**Calponin-homology (CH) domain-containing protein (CTHT_0005040) in Chaetomium thermophilum**

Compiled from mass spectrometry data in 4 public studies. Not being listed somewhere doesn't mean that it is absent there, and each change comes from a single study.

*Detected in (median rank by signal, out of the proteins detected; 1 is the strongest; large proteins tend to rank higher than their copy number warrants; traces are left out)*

mycelium | rank 1900 of 3700 (1 study)
cultured cells | rank 2300 of 5000 (1 study)

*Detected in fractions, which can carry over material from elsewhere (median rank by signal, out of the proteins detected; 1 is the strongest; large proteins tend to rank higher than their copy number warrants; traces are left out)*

cultured cells, high-molecular-weight SEC fractions | rank 610 of 3000 (1 study)

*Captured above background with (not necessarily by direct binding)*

Naa15 pull-down vs untagged wild-type control — IgG-Sepharose TAP pull-outs from mycelium of Chaetomium thermophilum — 2.7× (n=3)